Title: 5-Hydroxytryptophol

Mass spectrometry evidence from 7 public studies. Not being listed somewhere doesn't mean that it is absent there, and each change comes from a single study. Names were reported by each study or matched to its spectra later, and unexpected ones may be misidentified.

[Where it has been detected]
  blood plasma (Mus musculus) [2 studies]
  cultured cells (Eggerthella lenta) [1 study]
  cultured cells (Fusobacterium nucleatum) [1 study]
  thyroid (Homo sapiens) [1 study]
  hypothalamus (Mus musculus) [1 study]
  nucleus accumbens (Mus musculus) [1 study]
  colon mucosa (Mus musculus) [1 study]
  blood plasma (Rattus norvegicus) [1 study]
  cortex (Rattus norvegicus) [1 study]
  hypothalamus (Rattus norvegicus) [1 study]
  heart (Rattus norvegicus) [1 study]
  kidney (Rattus norvegicus) [1 study]
  colon (Rattus norvegicus) [1 study]
  spleen (Rattus norvegicus) [1 study]
  ovary (Rattus norvegicus) [1 study]
  lung (Rattus norvegicus) [1 study]
  small intestine (Rattus norvegicus) [1 study]
  liver (Rattus norvegicus) [1 study]
  vena cava (Rattus norvegicus) [1 study]

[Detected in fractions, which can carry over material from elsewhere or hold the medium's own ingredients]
  cultured cells, culture medium (Veillonella parvula) [1 study]